== A0A8D0MV89 – NADH-cytochrome b5 reductase, Sus scrofa ==

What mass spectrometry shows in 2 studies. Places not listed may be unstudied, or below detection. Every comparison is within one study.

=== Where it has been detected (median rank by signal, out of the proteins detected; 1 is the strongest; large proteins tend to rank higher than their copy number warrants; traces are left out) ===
sperm  #630 of 1300 (1 study)

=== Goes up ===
240 days vs 60 days of age [backfat of Ningxiang barrow pigs]: 1.5× (n=3)
360 days vs 60 days of age [backfat of Ningxiang barrow pigs]: 1.5× (n=3)